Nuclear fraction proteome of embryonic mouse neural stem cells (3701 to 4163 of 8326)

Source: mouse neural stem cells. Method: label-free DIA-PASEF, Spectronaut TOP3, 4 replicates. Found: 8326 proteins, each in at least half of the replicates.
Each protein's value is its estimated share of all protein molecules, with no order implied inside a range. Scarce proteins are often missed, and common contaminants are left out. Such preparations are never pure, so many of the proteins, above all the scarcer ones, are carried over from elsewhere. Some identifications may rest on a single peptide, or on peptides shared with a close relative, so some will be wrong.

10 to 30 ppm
Aak1 (AP2-associated protein kinase 1)
Aarsd1 (Alanyl-tRNA editing protein Aarsd1)
Abhd10 (Palmitoyl-protein thioesterase ABHD10, mitochondrial)
Abhd16a (Phosphatidylserine lipase ABHD16A)
Acadsb (Short/branched chain specific acyl-CoA dehydrogenase, mitochondrial)
Acadvl (Very long-chain specific acyl-CoA dehydrogenase, mitochondrial)
Acd (Adrenocortical dysplasia protein)
Acp2 (Lysosomal acid phosphatase)
Acsl5 (Long-chain-fatty-acid--CoA ligase 5)
Adam9 (Disintegrin and metalloproteinase domain-containing protein 9)
Adh5 (Alcohol dehydrogenase class-3)
Adnp2 (Activity-dependent neuroprotector homeobox protein 2)
Adsl (Adenylosuccinate lyase)
Afg3l1 (Mitochondrial inner membrane m-AAA protease component AFG3L1)
Aif1l (Allograft inflammatory factor 1-like)
Alkbh2 (DNA oxidative demethylase ALKBH2)
Amt (Aminomethyltransferase, mitochondrial)
Anapc15 (Anaphase-promoting complex subunit 15)
Ankib1 (Ankyrin repeat and IBR domain-containing protein 1)
Ano10 (Anoctamin-10)
Ap1s1 (AP-1 complex subunit sigma-1A)
Arfgap1 (ADP-ribosylation factor GTPase-activating protein 1)
Arid4a (AT-rich interactive domain-containing protein 4A)
Arl3 (ADP-ribosylation factor-like protein 3)
Arnt (Aryl hydrocarbon receptor nuclear translocator)
Arx (Homeobox protein ARX)
Asrgl1 (Isoaspartyl peptidase/L-asparaginase)
Atf1 (Cyclic AMP-dependent transcription factor ATF-1)
Atp1b2 (Sodium/potassium-transporting ATPase subunit beta-2)
Atp5pf (ATP synthase peripheral stalk subunit F6, mitochondrial)
Atp6v1h (V-type proton ATPase subunit H)
B9d2 (B9 domain-containing protein 2)
Babam2 (BRISC and BRCA1-A complex member 2)
Bcorl1 (BCL-6 corepressor-like protein 1)
Bicral (BRD4-interacting chromatin-remodeling complex-associated protein-like)
Bin1 (Myc box-dependent-interacting protein 1)
Birc6 (Dual E2 ubiquitin-conjugating enzyme/E3 ubiquitin-protein ligase BIRC6)
Blm (RecQ-like DNA helicase BLM)
Bmi1 (Polycomb complex protein BMI-1)
Brap (BRCA1-associated protein)
Brf1 (Transcription factor IIIB 90 kDa subunit)
Brwd3 (Bromodomain and WD repeat-containing protein 3)
C2cd2 (C2 domain-containing protein 2)
Cab39l (Calcium-binding protein 39-like)
Camk2a (Calcium/calmodulin-dependent protein kinase type II subunit alpha)
Camsap1 (Calmodulin-regulated spectrin-associated protein 1)
Cbfa2t2 (Protein CBFA2T2)
Cbr1 (Carbonyl reductase [NADPH] 1)
Ccdc102a (Coiled-coil domain-containing protein 102A)
Ccdc90b (Coiled-coil domain-containing protein 90B, mitochondrial)
Ccne2 (G1/S-specific cyclin-E2)
Ccnt1 (Cyclin-T1)
Cd81 (CD81 antigen)
Cd99l2 (CD99 antigen-like protein 2)
Cdc123 (Translation initiation factor eIF2 assembly protein)
Cdh11 (Cadherin-11)
Cds2 (Phosphatidate cytidylyltransferase 2)
Cebpzos (Protein CEBPZOS)
Cenpn (Centromere protein N)
Cenpu (Centromere protein U)
Cers5 (Ceramide synthase 5)
Cfdp1 (Craniofacial development protein 1)
Chd6 (Chromodomain-helicase-DNA-binding protein 6)
Chml (Rab proteins geranylgeranyltransferase component A 2)
Chmp2b (Charged multivesicular body protein 2b)
Chmp4b (Charged multivesicular body protein 4b)
Chmp6 (Charged multivesicular body protein 6)
Chtf8 (Chromosome transmission fidelity protein 8 homolog)
Ckap2l (Cytoskeleton-associated protein 2-like)
Clstn1 (Calsyntenin-1)
Cnnm3 (Metal transporter CNNM3)
Cnot11 (CCR4-NOT transcription complex subunit 11)
Comt (Catechol O-methyltransferase)
Cpe (Carboxypeptidase E)
Cpne1 (Copine-1)
Crot (Peroxisomal carnitine O-octanoyltransferase)
Csk (Tyrosine-protein kinase CSK)
Csrp2 (Cysteine and glycine-rich protein 2)
Cst3 (Cystatin-C)
Ctdsp1 (Carboxy-terminal domain RNA polymerase II polypeptide A small phosphatase 1)
Ctsa (Lysosomal protective protein)
Ctsz (Cathepsin Z)
Cttnbp2nl (CTTNBP2 N-terminal-like protein)
Cwf19l2 (CWF19-like protein 2)
Cyth2 (Cytohesin-2)
D17h6s53e (Uncharacterized protein C6orf47 homolog)
Dcaf8 (DDB1- and CUL4-associated factor 8)
Dctn6 (Dynactin subunit 6)
Ddi2 (Protein DDI1 homolog 2)
Dennd11 (DENN domain-containing protein 11)
Dennd4c (DENN domain-containing protein 4C)
Dennd6a (Protein DENND6A)
Dis3l2 (DIS3-like exonuclease 2)
Dnajb12 (DnaJ homolog subfamily B member 12)
Dnajc5 (DnaJ homolog subfamily C member 5)
Drosha (Ribonuclease 3)
Dtymk (Thymidylate kinase)
Dvl3 (Segment polarity protein dishevelled homolog DVL-3)
Dyrk1a (Dual specificity tyrosine-phosphorylation-regulated kinase 1A)
Ech1 (Delta(3,5)-Delta(2,4)-dienoyl-CoA isomerase, mitochondrial)
Eef1e1 (Eukaryotic translation elongation factor 1 epsilon-1)
Efr3b (Protein EFR3 homolog B)
Ehbp1 (EH domain-binding protein 1)
Eif1a (Eukaryotic translation initiation factor 1A)
Eif1b (Eukaryotic translation initiation factor 1b)
Eif2b5 (Translation initiation factor eIF2B subunit epsilon)
Eif2d (Eukaryotic translation initiation factor 2D)
Eif4enif1 (Eukaryotic translation initiation factor 4E transporter)
Emb (Embigin)
Eml4 (Echinoderm microtubule-associated protein-like 4)
Epc1 (Enhancer of polycomb homolog 1)
Epha3 (Ephrin type-A receptor 3)
Erc2 (ERC protein 2)
Erf (ETS domain-containing transcription factor ERF)
Eri3 (ERI1 exoribonuclease 3)
Esam (Endothelial cell-selective adhesion molecule)
Exoc5 (Exocyst complex component 5)
Exoc6b (Exocyst complex component 6B)
Fabp5 (Fatty acid-binding protein 5)
Fam169a (Soluble lamin-associated protein of 75 kDa)
Fam3c (Protein FAM3C)
Fam76a (Protein FAM76A)
Fbxw11 (F-box/WD repeat-containing protein 11)
Fdps (Farnesyl pyrophosphate synthase)
Fgd1 (FYVE, RhoGEF and PH domain-containing protein 1)
Fgfbp3 (Fibroblast growth factor-binding protein 3)
Fgfr2 (Fibroblast growth factor receptor 2)
Fibp (Acidic fibroblast growth factor intracellular-binding protein)
Filip1 (Filamin-A-interacting protein 1)
Fiz1 (Flt3-interacting zinc finger protein 1)
Foxp4 (Forkhead box protein P4)
Frmd4a (FERM domain-containing protein 4A)
Frs2 (Fibroblast growth factor receptor substrate 2)
Fundc1 (FUN14 domain-containing protein 1)
Fundc2 (FUN14 domain-containing protein 2)
Fv1 (Friend virus susceptibility protein 1)
Fxn (Frataxin, mitochondrial)
Fyn (Tyrosine-protein kinase Fyn)
Galc (Galactocerebrosidase)
Galnt16 (Polypeptide N-acetylgalactosaminyltransferase 16)
Gatd3 (Glutamine amidotransferase-like class 1 domain-containing protein 3, mitochondrial)
Get4 (Golgi to ER traffic protein 4 homolog)
Gfap (Glial fibrillary acidic protein)
Gfer (FAD-linked sulfhydryl oxidase ALR)
Gfm2 (Ribosome-releasing factor 2, mitochondrial)
Gfra1 (GDNF family receptor alpha-1)
Gins2 (DNA replication complex GINS protein PSF2)
Gipc1 (PDZ domain-containing protein GIPC1)
Git2 (ARF GTPase-activating protein GIT2)
Glb1 (Beta-galactosidase)
Gli2 (Zinc finger protein GLI2)
Glrx5 (Glutaredoxin-related protein 5, mitochondrial)
Gmfb (Glia maturation factor beta)
Gna12 (Guanine nucleotide-binding protein subunit alpha-12)
Gosr2 (Golgi SNAP receptor complex member 2)
Got1 (Aspartate aminotransferase, cytoplasmic)
Gpaa1 (GPI-anchor transamidase component GPAA1)
Gpr89 (Golgi pH regulator)
Grik2 (Glutamate receptor ionotropic, kainate 2)
Grtp1 (Growth hormone-regulated TBC protein 1)
Gsk3a (Glycogen synthase kinase-3 alpha)
Gtf2a1 (Transcription initiation factor IIA subunit 1)
Gtf2a2 (Transcription initiation factor IIA subunit 2)
Gulp1 (PTB domain-containing engulfment adapter protein 1)
Hbs1l (HBS1-like protein)
Hcfc2 (Host cell factor 2)
Helz (Probable helicase with zinc finger domain)
Hibadh (3-hydroxyisobutyrate dehydrogenase, mitochondrial)
Higd1a (HIG1 domain family member 1A, mitochondrial)
Hltf (Helicase-like transcription factor)
Hook1 (Protein Hook homolog 1)
Hprt1 (Hypoxanthine-guanine phosphoribosyltransferase)
Hsdl2 (Hydroxysteroid dehydrogenase-like protein 2)
Ibtk (Inhibitor of Bruton tyrosine kinase)
Ifitm2 (Interferon-induced transmembrane protein 2)
Ift46 (Intraflagellar transport protein 46 homolog)
Ift56 (Intraflagellar transport protein 56)
Ift74 (Intraflagellar transport protein 74 homolog)
Ift80 (Intraflagellar transport protein 80 homolog)
Ift81 (Intraflagellar transport protein 81 homolog)
Iglon5 (IgLON family member 5)
Igsf3 (Immunoglobulin superfamily member 3)
Ino80b (INO80 complex subunit B)
Inppl1 (Phosphatidylinositol 3,4,5-trisphosphate 5-phosphatase 2)
Insm1 (Insulinoma-associated protein 1)
Irf2 (Interferon regulatory factor 2)
Itsn2 (Intersectin-2)
Jmy (Junction-mediating and -regulatory protein)
Jtb (Protein JTB)
Jund (Transcription factor JunD)
Kctd12 (BTB/POZ domain-containing protein KCTD12)
Kdm4c (Lysine-specific demethylase 4C)
Kdm5c (Lysine-specific demethylase 5C)
Kdm5d (Lysine-specific demethylase 5D)
Kdm6a (Lysine-specific demethylase 6A)
Kdr (Vascular endothelial growth factor receptor 2)
Keap1 (Kelch-like ECH-associated protein 1)
Kiaa1549 (UPF0606 protein KIAA1549)
Kif1a (Kinesin-like protein KIF1A)
Kif3a (Kinesin-like protein KIF3A)
Kmt2c (Histone-lysine N-methyltransferase 2C)
Kmt5b (Histone-lysine N-methyltransferase KMT5B)
Lama4 (Laminin subunit alpha-4)
Lancl2 (LanC-like protein 2)
Lclat1 (Lysocardiolipin acyltransferase 1)
Lef1 (Lymphoid enhancer-binding factor 1)
Limch1 (LIM and calponin homology domains-containing protein 1)
Lin37 (Protein lin-37 homolog)
Lix1 (Protein limb expression 1 homolog)
Lpcat3 (Lysophospholipid acyltransferase 5)
Lsm11 (U7 snRNA-associated Sm-like protein LSm11)
Lypla2 (Acyl-protein thioesterase 2)
Lztfl1 (Leucine zipper transcription factor-like protein 1)
Maob (Amine oxidase [flavin-containing] B)
Map1lc3a (Microtubule-associated protein 1 light chain 3 alpha)
Map2k1 (Dual specificity mitogen-activated protein kinase kinase 1)
Map2k2 (Dual specificity mitogen-activated protein kinase kinase 2)
Map4k5 (Mitogen-activated protein kinase kinase kinase kinase 5)
Marchf6 (E3 ubiquitin-protein ligase MARCHF6)
Mbd2 (Methyl-CpG-binding domain protein 2)
Mcts2 (Malignant T-cell-amplified sequence 2)
Mdm1 (Nuclear protein MDM1)
Meak7 (MTOR-associated protein MEAK7)
Med11 (Mediator of RNA polymerase II transcription subunit 11)
Med13l (Mediator of RNA polymerase II transcription subunit 13-like)
Med29 (Mediator of RNA polymerase II transcription subunit 29)
Megf10 (Multiple epidermal growth factor-like domains protein 10)
Mettl17 (Ribosome assembly protein METTL17, mitochondrial)
Mex3b (RNA-binding protein MEX3B)
Mgat2 (Alpha-1,6-mannosyl-glycoprotein 2-beta-N-acetylglucosaminyltransferase)
Micu2 (Calcium uptake protein 2, mitochondrial)
Mmut (Methylmalonyl-CoA mutase, mitochondrial)
Mnd1 (Meiotic nuclear division protein 1 homolog)
Mns1 (Meiosis-specific nuclear structural protein 1)
Mrpl16 (Large ribosomal subunit protein uL16m)
Mrpl20 (Large ribosomal subunit protein bL20m)
Mrpl51 (Large ribosomal subunit protein mL51)
Mrpl53 (Large ribosomal subunit protein mL53)
Mrpl55 (Large ribosomal subunit protein mL55)
Mrpl57 (Large ribosomal subunit protein mL63)
Mrps18a (Large ribosomal subunit protein mL66)
Mrps21 (Small ribosomal subunit protein bS21m)
Mrps34 (Small ribosomal subunit protein mS34)
Mrps35 (Small ribosomal subunit protein mS35)
mt-Nd2 (NADH-ubiquinone oxidoreductase chain 2)
Mtatp6 (ATP synthase F(0) complex subunit a)
Mtmr2 (Phosphatidylinositol-3,5-bisphosphate 3-phosphatase MTMR2)
Mtmr9 (Myotubularin-related protein 9)
Mtx2 (Metaxin-2)
Myo6 (Unconventional myosin-VI)
Mysm1 (Deubiquitinase MYSM1)
Naa30 (N-alpha-acetyltransferase 30)
Nacad (NAC-alpha domain-containing protein 1)
Naxd (ATP-dependent (S)-NAD(P)H-hydrate dehydratase)
Nck1 (SH2/SH3 adapter protein Nck1)
Ncs1 (Neuronal calcium sensor 1)
Nde1 (Nuclear distribution protein nudE homolog 1)
Ndn (Necdin)
Ndufb1 (NADH dehydrogenase [ubiquinone] 1 beta subcomplex subunit 1)
Nf1 (Neurofibromin)
Nle1 (Notchless protein homolog 1)
Nln (Neurolysin, mitochondrial)
Nmral1 (NmrA-like family domain-containing protein 1)
Npas3 (Neuronal PAS domain-containing protein 3)
Nucb2 (Nucleobindin-2)
Nuf2 (Kinetochore protein Nuf2)
Numb (Protein numb homolog)
Ocrl (Inositol polyphosphate 5-phosphatase OCRL)
Odf2 (Outer dense fiber protein 2)
Odr4 (Protein odr-4 homolog)
Ormdl1 (ORM1-like protein 1)
Osbpl11 (Oxysterol-binding protein-related protein 11)
Otub1 (Ubiquitin thioesterase OTUB1)
Pak1 (Serine/threonine-protein kinase PAK 1)
Pald1 (Paladin)
Panx1 (Pannexin-1)
Parg (Poly(ADP-ribose) glycohydrolase)
Park7 (Parkinson disease protein 7 homolog)
Pawr (PRKC apoptosis WT1 regulator protein)
Pbx3 (Pre-B-cell leukemia transcription factor 3)
Pck2 (Phosphoenolpyruvate carboxykinase [GTP], mitochondrial)
Pdcd7 (Programmed cell death protein 7)
Pdcl (Phosducin-like protein)
Pef1 (Peflin)
Pet117 (Protein PET117 homolog, mitochondrial)
Pex5 (Peroxisomal targeting signal 1 receptor)
Pfdn2 (Prefoldin subunit 2)
Pfkm (ATP-dependent 6-phosphofructokinase, muscle type)
Pgm2 (Phosphopentomutase)
Pigb (GPI alpha-1,2-mannosyltransferase 3)
Pla2g6 (85/88 kDa calcium-independent phospholipase A2)
Plekho1 (Pleckstrin homology domain-containing family O member 1)
Plscr3 (Phospholipid scramblase 3)
Pml (Protein PML)
Pnpla6 (Patatin-like phospholipase domain-containing protein 6)
Poc1a (POC1 centriolar protein homolog A)
Pofut2 (GDP-fucose protein O-fucosyltransferase 2)
Polr1d (DNA-directed RNA polymerases I and III subunit RPAC2)
Ppef2 (Serine/threonine-protein phosphatase with EF-hands 2)
Ppfia3 (Liprin-alpha-3)
Ppfibp1 (Liprin-beta-1)
Ppm1d (Protein phosphatase 1D)
Ppox (Protoporphyrinogen oxidase)
Ppp4c (Serine/threonine-protein phosphatase 4 catalytic subunit)
Prcp (Lysosomal Pro-X carboxypeptidase)
Prep (Prolyl endopeptidase)
Prkci (Protein kinase C iota type)
Prkd3 (Serine/threonine-protein kinase D3)
Prl (Prolactin)
Prox2 (Prospero homeobox protein 2)
Prpsap2 (Phosphoribosyl pyrophosphate synthase-associated protein 2)
Ptdss2 (Phosphatidylserine synthase 2)
Ptpn13 (Tyrosine-protein phosphatase non-receptor type 13)
Ptpn21 (Tyrosine-protein phosphatase non-receptor type 21)
Pycr3 (Pyrroline-5-carboxylate reductase 3)
Q91WE4 (UPF0729 protein C18orf32 homolog)
Q922M7 (Ashwin)
Qdpr (Dihydropteridine reductase)
Qsox2 (Sulfhydryl oxidase 2)
Rab22a (Ras-related protein Rab-22A)
Rab31 (Ras-related protein Rab-31)
Rab33b (Ras-related protein Rab-33B)
Rabac1 (Prenylated Rab acceptor protein 1)
Rabl3 (Rab-like protein 3)
Raf1 (RAF proto-oncogene serine/threonine-protein kinase)
Ranbp10 (Ran-binding protein 10)
Rap2b (Ras-related protein Rap-2b)
Rasa3 (Ras GTPase-activating protein 3)
Rbm12b2 (RNA-binding protein 12B-B)
Rbsn (Rabenosyn-5)
Rcc1l (RCC1-like G exchanging factor-like protein)
Rcor3 (REST corepressor 3)
Rexo2 (Oligoribonuclease, mitochondrial)
Rhbdd2 (Rhomboid domain-containing protein 2)
Ring1 (E3 ubiquitin-protein ligase RING1)
Riox1 (Ribosomal oxygenase 1)
Rnd3 (Rho-related GTP-binding protein RhoE)
Rnf220 (E3 ubiquitin-protein ligase Rnf220)
Rngtt (mRNA-capping enzyme)
Robo2 (Roundabout homolog 2)
Rpp14 (Ribonuclease P protein subunit p14)
Rptor (Regulatory-associated protein of mTOR)
Rtn4rl2 (Reticulon-4 receptor-like 2)
Satb1 (DNA-binding protein SATB1)
Sbf1 (Myotubularin-related protein 5)
Scai (Protein SCAI)
Scfd2 (Sec1 family domain-containing protein 2)
Scn8a (Sodium channel protein type 8 subunit alpha)
Scyl1 (N-terminal kinase-like protein)
Sec23ip (SEC23-interacting protein)
Selenok (Selenoprotein K)
Selenos (Selenoprotein S)
Sema4b (Semaphorin-4B)
Sema4c (Semaphorin-4C)
Sema5a (Semaphorin-5A)
Septin8 (Septin-8)
Serf1 (Small EDRK-rich factor 1)
Sfr1 (Swi5-dependent recombination DNA repair protein 1 homolog)
Sfxn3 (Sideroflexin-3)
Sh3pxd2a (SH3 and PX domain-containing protein 2A)
Shmt1 (Serine hydroxymethyltransferase, cytosolic)
Sipa1 (Signal-induced proliferation-associated protein 1)
Ska1 (SKA complex subunit 1)
Skp2 (S-phase kinase-associated protein 2)
Slain2 (SLAIN motif-containing protein 2)
Slc1a5 (Neutral amino acid transporter B(0))
Slc27a3 (Long-chain fatty acid transport protein 3)
Slc27a4 (Long-chain fatty acid transport protein 4)
Slc30a7 (Zinc transporter 7)
Slc39a11 (Zinc transporter ZIP11)
Slc43a1 (Large neutral amino acids transporter small subunit 3)
Slfn9 (Schlafen family member 9)
Slit1 (Slit homolog 1 protein)
Slit2 (Slit homolog 2 protein)
Smdt1 (Essential MCU regulator, mitochondrial)
Smim7 (Small integral membrane protein 7)
Smn1 (Survival motor neuron protein)
Smpdl3b (Acid sphingomyelinase-like phosphodiesterase 3b)
Snapin (SNARE-associated protein Snapin)
Snx18 (Sorting nexin-18)
Soat1 (Sterol O-acyltransferase 1)
Sorbs1 (Sorbin and SH3 domain-containing protein 1)
Sp4 (Transcription factor Sp4)
Sp8 (Transcription factor Sp8)
Spart (Spartin)
Spc24 (Kinetochore protein Spc24)
Spg7 (Mitochondrial inner membrane m-AAA protease component paraplegin)
Sptlc1 (Serine palmitoyltransferase 1)
Srebf2 (Sterol regulatory element-binding protein 2)
Ssh1 (Protein phosphatase Slingshot homolog 1)
Ssu72 (RNA polymerase II subunit A C-terminal domain phosphatase SSU72)
St18 (Suppression of tumorigenicity 18 protein)
Stab1 (Stabilin-1)
Stim2 (Stromal interaction molecule 2)
Stk38 (Serine/threonine-protein kinase 38)
Stx6 (Syntaxin-6)
Suv39h2 (Histone-lysine N-methyltransferase SUV39H2)
Szt2 (KICSTOR complex protein SZT2)
Tab1 (TGF-beta-activated kinase 1 and MAP3K7-binding protein 1)
Tada2a (Transcriptional adapter 2-alpha)
Tbk1 (Serine/threonine-protein kinase TBK1)
Tcf25 (Ribosome quality control complex subunit TCF25)
Tcf7l1 (Transcription factor 7-like 1)
Tdrd9 (ATP-dependent RNA helicase TDRD9)
Tent4b (Terminal nucleotidyltransferase 4B)
Tet3 (Methylcytosine dioxygenase TET3)
Tfe3 (Transcription factor E3)
Thg1l (Probable tRNA(His) guanylyltransferase)
Timm21 (Mitochondrial import inner membrane translocase subunit Tim21)
Timmdc1 (Complex I assembly factor TIMMDC1, mitochondrial)
Tk1 (Thymidine kinase, cytosolic)
Tmed1 (Transmembrane emp24 domain-containing protein 1)
Tmem19 (Transmembrane protein 19)
Tmem205 (Transmembrane protein 205)
Tmem41b (Transmembrane protein 41B)
Tmem94 (Transmembrane protein 94)
Tmub1 (Transmembrane and ubiquitin-like domain-containing protein 1)
Tnik (Traf2 and NCK-interacting protein kinase)
Tnrc18 (Trinucleotide repeat-containing gene 18 protein)
Tor1a (Torsin-1A)
Tor1b (Torsin-1B)
Tpm1 (Tropomyosin alpha-1 chain)
Tpm2 (Tropomyosin beta chain)
Trerf1 (Transcriptional-regulating factor 1)
Trim2 (Tripartite motif-containing protein 2)
Trim25 (E3 ubiquitin/ISG15 ligase TRIM25)
Trio (Triple functional domain protein)
Tsn (Translin)
Tspan18 (Tetraspanin-18)
Ttk (Dual specificity protein kinase TTK)
Tubgcp4 (Gamma-tubulin complex component 4)
Txlng (Gamma-taxilin)
Txnl4a (Thioredoxin-like protein 4A)
Txnrd2 (Thioredoxin reductase 2, mitochondrial)
Ube2j2 (Ubiquitin-conjugating enzyme E2 J2)
Ube3a (Ubiquitin-protein ligase E3A)
Ubr7 (Putative E3 ubiquitin-protein ligase UBR7)
Ubxn1 (UBX domain-containing protein 1)
Uchl3 (Ubiquitin carboxyl-terminal hydrolase isozyme L3)
Uqcc2 (Ubiquinol-cytochrome c reductase complex assembly factor 2)
Uri1 (Unconventional prefoldin RPB5 interactor)
Vps28 (Vacuolar protein sorting-associated protein 28 homolog)
Vps39 (Vam6/Vps39-like protein)
Wbp2 (WW domain-binding protein 2)
Wwp2 (NEDD4-like E3 ubiquitin-protein ligase WWP2)
Xrn1 (5'-3' exoribonuclease 1)
Yeats2 (YEATS domain-containing protein 2)
Ythdf1 (YTH domain-containing family protein 1)
Zbtb8os (Protein archease)
Zc2hc1a (Zinc finger C2HC domain-containing protein 1A)
Zc3hav1l (Zinc finger CCCH-type antiviral protein 1-like)
Zcchc2 (Zinc finger CCHC domain-containing protein 2)
Zfp2 (Zinc finger protein ZFP2)
Zfp26 (Zinc finger protein 26)
Zfp37 (Zinc finger protein 37)
Zfta (Zinc finger translocation-associated protein)
Zfx (Zinc finger X-chromosomal protein)
Zic2 (Zinc finger protein ZIC 2)
Znf579 (Zinc finger protein 579)
Znf639 (Zinc finger protein 639)
Znf711 (Zinc finger protein 711)
Znf8 (Zinc finger protein 8)
Zzz3 (ZZ-type zinc finger-containing protein 3)